## LPC O-20:1

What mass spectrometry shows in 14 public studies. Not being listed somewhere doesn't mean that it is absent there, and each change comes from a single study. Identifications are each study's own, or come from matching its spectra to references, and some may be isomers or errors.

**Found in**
- blood plasma (Mus musculus) — 3 studies
- blood plasma (Canis lupus familiaris) — 1 study
- HEK293 cells (Homo sapiens) — 1 study
- subcutaneous adipose tissue (Homo sapiens) — 1 study
- visceral adipose tissue (Homo sapiens) — 1 study
- blood plasma (Homo sapiens) — 1 study
- MIA PaCa-2 cells (Homo sapiens) — 1 study
- HT-1080 cells (Homo sapiens) — 1 study
- heart (Mus musculus) — 1 study
- liver (Mus musculus) — 1 study
- bone marrow-derived macrophages (Mus musculus) — 1 study

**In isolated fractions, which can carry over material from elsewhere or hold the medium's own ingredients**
- kidney cortex, mitochondria (Rattus norvegicus) — 1 study

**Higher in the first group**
- adipose tissue of wild-caught male Mozambique tilapia from Loskop Dam; pansteatitis vs healthy, in males: 19× (n=9)
- human feces; colorectal cancer vs healthy controls: 8.3× (n=30)

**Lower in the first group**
- blood plasma of fasted adult Beagle dogs in the tetracosactide study; tetracosactide (25 weeks) vs before treatment: 2× (n=6)
- blood plasma of adult male FVB/NJ mice; streptozotocin-induced diabetes (16 weeks) vs non-diabetic vehicle: 2.1× (n=6)
- bone marrow-derived macrophages from mice; LPS plus IFNγ vs untreated: 2.8× (n=4)